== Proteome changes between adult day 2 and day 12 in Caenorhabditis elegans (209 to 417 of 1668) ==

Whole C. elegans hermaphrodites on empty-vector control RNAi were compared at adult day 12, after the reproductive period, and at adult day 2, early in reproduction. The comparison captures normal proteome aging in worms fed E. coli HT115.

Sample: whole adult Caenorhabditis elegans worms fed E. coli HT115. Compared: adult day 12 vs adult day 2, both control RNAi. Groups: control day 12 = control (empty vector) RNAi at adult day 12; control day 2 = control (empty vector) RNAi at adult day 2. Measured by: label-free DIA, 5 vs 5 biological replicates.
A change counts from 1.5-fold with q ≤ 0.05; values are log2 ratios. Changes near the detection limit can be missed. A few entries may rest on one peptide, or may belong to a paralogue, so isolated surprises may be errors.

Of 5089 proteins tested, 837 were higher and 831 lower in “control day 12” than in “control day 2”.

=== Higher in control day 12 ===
his-24 (Histone 24): +2.9
vit-5 (Vitellogenin-5): +2.9
CELE_Y69A2AR.3 (NADH dehydrogenase [ubiquinone] flavoprotein 3, mitochondrial): +2.9
C39D10.7 (Chitin-binding type-2 domain-containing protein): +2.9
CELE_Y106G6D.8 (Activin_recp domain-containing protein): +2.9
CELE_F48E3.4 (Peptidase S1 domain-containing protein): +2.8
C09D4.1 (Uncharacterized MFS-type transporter C09D4.1): +2.8
CELE_ZK813.1 (FIP (Fungus-Induced Protein) Related): +2.8
vit-2 (Vitellogenin-2): +2.8
CELE_Y62H9A.3 (Candidate secreted effector protein): +2.8
skpo-1 (Peroxidase skpo-1): +2.8
ssp-37 (Sperm Specific family, class P): +2.8
C53B7.2 (TIL domain-containing protein): +2.7
cpi-1 (Cystatin cpi-1): +2.7
ttr-2 (Transthyretin-like protein 2): +2.7
CELE_K09H9.5 (T20D4.11-like domain-containing protein): +2.7
ttr-34 (TransThyretin-Related family domain): +2.7
tag-340 (START domain-containing protein): +2.7
asp-4 (Aspartic protease 4): +2.7
hex-1 (Beta-hexosaminidase A): +2.7
vit-4 (Vitellogenin-4): +2.7
clec-62 (C-type LECtin): +2.7
C01G6.3 (Lipoprotein): +2.7
CELE_T28H10.3 (legumain): +2.6
C40H1.7 (Uncharacterized protein): +2.6
lips-11 (LIPaSe related): +2.6
CELE_D1054.10 (DUF1525 domain-containing protein): +2.6
CELE_T22B7.7 (HotDog ACOT-type domain-containing protein): +2.6
ndc-80 (Kinetochore protein ndc-80): +2.6
vit-1 (Vitellogenin-1): +2.6
lmn-1 (Lamin-1): +2.6
CELE_F47G3.4 (TIL domain-containing protein): +2.6
fip-5 (Fungus-Induced Protein): +2.5
CELE_T24E12.5 (Regulator of Cold-induced Diapause): +2.5
T09A5.5 (Uncharacterized protein T09A5.5): +2.5
fmo-2 (Dimethylaniline monooxygenase): +2.5
cnep-1 (CTD nuclear envelope phosphatase 1 homolog): +2.5
F10D7.3 (Uncharacterized monothiol glutaredoxin F10D7.3): +2.5
CELE_T23B3.2 (Plasma membrane proteolipid 3): +2.4
vit-3 (Vitellogenin-3): +2.4
CELE_M01H9.3 (Expressed conserved protein): +2.4
pis-1 (PIS (Pax-2, IA-1/6, Smad-2 interacting protein) homolog): +2.4
CELE_F07B7.2 (Retrotransposon protein): +2.4
tor-2 (TORsin related): +2.3
mak-2 (MAP kinase-activated protein kinase mak-2): +2.3
F08B12.4 (Uncharacterized protein F08B12.4): +2.3
CELE_F13H8.11 (Lipase_GDSL domain-containing protein): +2.3
CELE_D1005.6 (Late embryogenesis abundant protein, LEA-14): +2.3
CELE_F55B11.2 (DUF19 domain-containing protein): +2.3
C30G12.2 (DeHydrogenases, Short chain): +2.3
sto-1 (Stomatin-1): +2.3
lys-7 (Lysozyme-like protein 7): +2.3
endu-1 (Endoribonuclease endu-1): +2.3
C05D12.2 (EGF-like domain-containing protein): +2.2
cyp-33c8 (CYtochrome P450 family): +2.2
F32A5.4 (Uncharacterized protein F32A5.4): +2.2
aman-1 (Alpha-mannosidase): +2.2
C08E8.4 (NADAR domain-containing protein): +2.2
scrm-1 (SCRaMblase (Phospholipid scramblase)): +2.2
C41G11.1 (Calcineurin-like phosphoesterase domain-containing protein): +2.2
CELE_ZK822.2 (SXP/RAL-2 family protein Ani s 5-like cation-binding domain-containing protein): +2.2
C44B7.5 (Uncharacterized protein C44B7.5): +2.2
CELE_F57G8.7 (Conserved domain protein): +2.2
nas-11 (Zinc metalloproteinase nas-11): +2.2
ttr-26 (TransThyretin-Related family domain): +2.2
CELE_T06E4.8 (Intrinsically Disordered Protein, class C): +2.1
C15B12.8 (sarcosine oxidasee (formaldehyde-forming)): +2.1
scl-2 (SCP-Like extracellular protein): +2.1
T19C3.5 (Uncharacterized protein T19C3.5): +2.1
trr-1 (Transcription-associated protein 1): +2.1
R11F4.1 (Probable glycerol kinase): +2.1
acbp-6 (Acyl-Coenzyme A Binding Protein): +2.1
C01B10.10 (Carboxylesterase type B domain-containing protein): +2.0
hrg-1 (Heme transporter hrg-1): +2.0
lsy-22 (STI1 domain-containing protein): +2.0
nex-3 (Annexin): +2.0
tep-1 (TEP (ThiolEster containing Protein)): +2.0
B0513.4 (Transposase): +2.0
CELE_ZK813.2 (Neuropeptide-Like Protein): +2.0
thn-2 (THaumatiN family): +2.0
bam-2 (Neurexin-related protein bam-2): +2.0
CELE_Y39B6A.5 (Secreted protein): +2.0
ssq-4 (Sperm-Specific family, class Q): +2.0
sup-26 (SUPpressor): +2.0
clec-222 (C-type LECtin): +2.0
hsp-43 (Heat Shock Protein): +2.0
CELE_Y53G8B.2 (Acyltransferase): +2.0
CELE_Y82E9BR.18 (Nuclear export mediator factor NEMF): +2.0
CELE_F22F4.5 (DUF4265 domain-containing protein): +1.9
C18H7.11 (CUB_2 domain-containing protein): +1.9
F46C5.1 (Uncharacterized protein F46C5.1): +1.9
ctl-3 (Catalase): +1.9
Y45F10C.4 (UPF0375 protein Y45F10C.4): +1.9
CELE_Y57A10A.26 (GST N-terminal domain-containing protein): +1.9
ttr-46 (Transthyretin-like protein 46): +1.9
CELE_F53H4.2 (DUF19 domain-containing protein): +1.9
hrg-2 (Cadmium-inducible lysosomal protein CDR-5): +1.9
CELE_ZK105.1 (T20D4.11-like domain-containing protein): +1.9
dlg-1 (Disks large homolog 1): +1.9
CELE_T04G9.7 (DUF148 domain-containing protein): +1.9
ttr-3 (Transthyretin-like protein 3): +1.9
ccg-1 (Conserved Cysteine/Glycine domain protein): +1.9

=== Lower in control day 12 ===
C39D10.8 (DUF4440 domain-containing protein): -2.0
ugt-47 (Putative UDP-glucuronosyltransferase ugt-47): -2.0
aat-4 (Amino Acid Transporter): -2.0
CELE_F53F4.11 (Ribosomal L1 domain-containing protein): -2.0
spds-1 (SPermiDine Synthase): -2.0
sptl-3 (Serine palmitoyltransferase 3): -2.0
dod-24 (Downstream Of DAF-16 (Regulated by DAF-16)): -2.0
CELE_T28D6.7 (START domain-containing protein 10): -1.9
CELE_D1069.3 (Hyccin): -1.9
daf-36 (Cholesterol 7-desaturase): -1.9
CELE_Y49E10.29 (Prion-like-(Q/N-rich)-domain-bearing protein): -1.9
CELE_F10E9.11 (rRNA-processing protein FYV7): -1.9
popl-1 (Ribonucleases P/MRP protein subunit popl-1): -1.9
ZK795.3 (Brix domain-containing protein ZK795.3): -1.9
ssp-35 (Sperm Specific family, class P): -1.9
CELE_F22E5.1 (Uncharacterized protein): -1.9
col-63 (COLlagen): -1.9
CELE_H06H21.8 (CHK kinase-like domain-containing protein): -1.9
E02H1.1 (Probable dimethyladenosine transferase): -1.9
apc-17 (Anaphase Promoting Complex see also mat): -1.9
bcat-1 (Branched-chain-amino-acid aminotransferase, cytosolic): -1.8
fpn-1.1 (FerroPortiN): -1.8
C01H6.4 (Flavin-containing monooxygenase): -1.8
folt-2 (Folate-like transporter 2): -1.8
gly-8 (Probable N-acetylgalactosaminyltransferase 8): -1.8
clec-150 (C-type LECtin): -1.8
CELE_T23G7.3 (G-patch domain-containing protein): -1.8
CELE_F42A10.6 (MD-2-related lipid-recognition domain-containing protein): -1.8
btb-9 (BTB (Broad/complex/Tramtrack/Bric a brac) domain protein): -1.8
gst-27 (Glutathione S-Transferase): -1.8
pmt-2 (Phosphoethanolamine N-methyltransferase 2): -1.8
grsp-4 (Glycine Rich Secreted Protein): -1.8
CELE_ZK742.3 (NADH:flavin oxidoreductase/NADH oxidase N-terminal domain-containing protein): -1.8
pud-2.1 (Protein Up-regulated in Daf-2(Gf)): -1.8
fard-1 (Fatty Acyl-CoA ReDuctase): -1.8
CELE_F57F5.1 (Peptidase C1A papain C-terminal domain-containing protein): -1.8
dct-18 (DAF-16/FOXO Controlled, germline Tumor affecting): -1.8
acbp-3 (Acyl-CoA-binding protein homolog 3): -1.8
acs-14 (Fatty Acid CoA Synthetase family): -1.7
acs-19 (Acetyl-coenzyme A synthetase): -1.7
CELE_F13H10.8 (Small subunit of serine palmitoyltransferase): -1.7
CELE_Y39B6A.3 (Iron-sulfur cluster assembly 1 homolog, mitochondrial): -1.7
coq-1 (COenzyme Q (Ubiquinone) biosynthesis): -1.7
CELE_F56D3.1 (Apple domain-containing protein): -1.7
C01B10.11 (DUF7596 domain-containing protein): -1.7
ipla-7 (Intracelllar PhosphoLipase A family): -1.7
faah-3 (Fatty Acid Amide Hydrolase homolog): -1.7
ech-7 (Enoyl-CoA Hydratase): -1.7
C24B9.3 (VWFA domain-containing protein): -1.7
C49A9.5 (Uncharacterized protein): -1.7
C10G8.8 (HABP4_PAI-RBP1 domain-containing protein): -1.7
znf-593 (Zinc finger protein 593 homolog): -1.6
gst-10 (Glutathione S-transferase P 10): -1.6
pud-4 (Protein Up-regulated in Daf-2(Gf)): -1.6
rpl-37A (Large ribosomal subunit protein eL43): -1.6
CELE_T04A11.2 (Phenazine biosynthesis-like domain-containing protein): -1.6
CELE_F18F11.1 (Peroxisomal membrane protein 4): -1.6
rrp-1 (Ribosomal RNA processing protein 1 homolog): -1.6
C18A3.3 (Probable rRNA-processing protein EBP2 homolog): -1.6
nog-1 (Nucleolar GTP-binding protein 1): -1.6
hpo-8 (Very-long-chain (3R)-3-hydroxyacyl-CoA dehydratase hpo-8): -1.6
CELE_Y41D4B.11 (DUF1014-domain-containing protein): -1.6
CELE_T20D3.6 (HIG1 domain-containing protein): -1.6
mbf-1 (MBF (Multiprotein bridging factor) transcriptional coactivator): -1.6
BE0003N10.1 (polyribonucleotide nucleotidyltransferase): -1.6
CELE_Y48C3A.20 (tRNA pseudouridine(55) synthase): -1.6
C11H1.9 (CRAL-TRIO domain-containing protein): -1.6
gst-28 (Glutathione S-Transferase): -1.6
CELE_M79.2 (Phospholipid/glycerol acyltransferase domain-containing protein): -1.6
vgln-1 (ViGiLN homolog): -1.6
nhr-129 (Nuclear Hormone Receptor family): -1.5
CELE_Y23H5B.5 (U3 small nucleolar RNA-associated protein 15 homolog): -1.5
sptl-2 (Serine palmitoyltransferase 2): -1.5
CELE_T01B7.5 (Sas10 C-terminal domain-containing protein): -1.5
C54D10.5 (G-protein coupled receptors family 1 profile domain-containing protein): -1.5
atic-1 (5-Aminoimidazole-4-carboxamide ribonucleotide formylTransferase/IMP Cyclohydrolase homolog): -1.5
CELE_T01H8.2 (Serine racemase): -1.5
CELE_F49H12.5 (Thioredoxin domain-containing protein): -1.5
dpyd-1 (Dihydropyrimidine dehydrogenase [NADP(+)]): -1.5
CELE_Y71F9AL.9 (CUE domain-containing protein): -1.5
pqn-80 (Prion-like-(Q/N-rich)-domain-bearing protein): -1.5
alh-13 (Probable delta-1-pyrroline-5-carboxylate synthase): -1.5
C36B1.13 (Transmembrane protein): -1.5
ngp-1 (Nuclear/nucleolar GTP-binding Protein family): -1.5
puf-12 (Pumilio domain-containing protein 12): -1.5
icd-2 (Inhibitor of Cell Death): -1.5
ptr-21 (PaTched Related family): -1.5
mboa-3 (Lysophospholipid acyltransferase): -1.5
F23B12.7 (Uncharacterized protein F23B12.7): -1.5
rpoa-2 (DNA-directed RNA polymerase I subunit RPA2 homolog): -1.5
CELE_Y49E10.18 (Fungal lipase-type domain-containing protein): -1.5
C01G10.9 (Methylthioribose-1-phosphate isomerase): -1.4
grd-10 (GRounDhog (Hedgehog-like family)): -1.4
F33D4.4 (Putative sphingolipid delta(4)-desaturase): -1.4
gst-26 (Glutathione S-Transferase): -1.4
aagr-4 (Acid Alpha Glucosidase Relate): -1.4
fbxa-101 (F-box A protein): -1.4
C16C10.2 (Probable U3 small nucleolar RNA-associated protein 11): -1.4
F35C8.5 (Cholesterol 25-hydroxylase-like protein): -1.4
CELE_Y53C12B.1 (U3 small nucleolar RNA-associated protein 13 C-terminal domain-containing protein): -1.4
CELE_Y49F6B.2 (Fcf2 pre-rRNA processing C-terminal domain-containing protein): -1.4
let-767 (Very-long-chain 3-oxooacyl-coA reductase let-767): -1.4
clp-4 (Calpain clp-4): -1.4

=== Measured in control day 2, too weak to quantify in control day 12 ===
Y39A1A.21 (ATP synthase subunit C lysine N-methyltransferase): 4/5 replicates
CELE_Y71F9AR.4 (BON domain-containing protein): 4/5 replicates
rpoa-12 (DNA-directed RNA polymerase subunit): 4/5 replicates
CELE_ZK354.2 (Protein kinase domain-containing protein): 5/5 replicates